Title: PRE10 Probable proteasome subunit alpha type-7, Saccharomyces cerevisiae

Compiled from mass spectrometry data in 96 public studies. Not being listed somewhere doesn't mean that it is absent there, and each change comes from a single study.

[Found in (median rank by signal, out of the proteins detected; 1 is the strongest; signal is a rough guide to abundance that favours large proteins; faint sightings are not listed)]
- meiotic cells: rank 450 of 2600 (1 study)
- cultured cells: rank 560 of 3000 (86 studies, middle half 450 to 710)
- colonies: rank 790 of 2500 (1 study)

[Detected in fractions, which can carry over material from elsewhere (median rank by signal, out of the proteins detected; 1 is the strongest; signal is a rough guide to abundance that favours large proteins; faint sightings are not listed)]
- cultured cells, cytosol: rank 470 of 2600 (1 study)
- cultured cells, soluble fraction: rank 540 of 2700 (2 studies, 500 to 580)
- cultured cells, insoluble fraction: rank 670 of 3000 (2 studies, 580 to 750)
- cultured cells, nucleus: rank 840 of 3400 (1 study)
- cultured cells, 1,000 g pellet: rank 980 of 3900 (1 study)
- cultured cells, 24,000 g pellet: rank 1000 of 3400 (1 study)

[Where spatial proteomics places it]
- proteasome: yeast cells
- proteasome catalytic subunit: yeast cells

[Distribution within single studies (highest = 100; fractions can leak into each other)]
- fractions of cultured cells: 100 kDa filter retentate 100, 30 kDa filter retentate 39, 50 kDa filter retentate 16
- fractions of cultured cells: cytosol 100, 1,000 g pellet 61, 3,000 g pellet 50, 6,000 g pellet 38, down to 12,000 g pellet 32

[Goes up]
- Saccharomyces cerevisiae chemostat cultures at dilution rate 0.2 per hour; nitrogen limitation (C/N 50) vs carbon limitation: 1.8x (n=2)
- Saccharomyces cerevisiae chemostat cultures at dilution rate 0.2 per hour; nitrogen limitation (C/N 115) vs carbon limitation: 2.1x (n=2)
- diploid SK1 budding yeast cells; 10 h vs 0 h in sporulation medium: 1.8x (n=3)
- haploid Saccharomyces cerevisiae cells grown in SCD medium; prior heat shock vs no heat shock, 1 h glucose starvation: 2.5x (n=4)
- haploid Saccharomyces cerevisiae cells grown in SCD medium; prior heat shock vs no heat shock, 20 h glucose starvation: 1.9x (n=4)
- haploid Saccharomyces cerevisiae cells grown in SCD medium; prior heat shock vs no heat shock, 1 h glucose starvation with antimycin A: 1.7x (n=4)

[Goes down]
- wild-type Saccharomyces cerevisiae cells grown in SCD medium; rpn4 deletion vs wild type, both untreated: 1.7x (n=4)
- sucrose gradient fractions of formaldehyde-crosslinked cytoplasmic extracts from Saccharomyces cerevisiae BY4741 cells; 0.45 mM H2O2 (15 min) vs untreated, monosome fraction: 1.8x (n=4)
- sucrose gradient fractions of formaldehyde-crosslinked cytoplasmic extracts from Saccharomyces cerevisiae BY4741 cells; 10 mM 3-AT (15 min) vs untreated, monosome fraction: 1.9x (n=4)

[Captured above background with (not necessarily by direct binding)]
- anti-GFP pull-downs from Saccharomyces cerevisiae cells expressing GFP or GFP-Sgt1; GFP-Sgt1 pull-down vs GFP alone, at 30 °C: 3.4x (n=4)
- GFP-trap pull-downs from Saccharomyces cerevisiae W303 cells; Mcm4-GFP pull-down vs untagged control, both untreated: 3.7x (n=4)
- GFP-trap pull-downs from Saccharomyces cerevisiae W303 cells; Mcm4-GFP pull-down vs untagged control, both with MMS: 3.6x (n=3)

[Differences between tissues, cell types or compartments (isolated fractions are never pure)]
- Saccharomyces cerevisiae cells expressing Elo3 bait grown in SCD complete medium; Elo3-isolated ER membranes vs whole cell lysate: 2x lower (n=3)
- Saccharomyces cerevisiae cells expressing Rtn1 bait grown in SCD complete medium; Rtn1-isolated ER membranes vs whole cell lysate: 2.4x lower (n=3)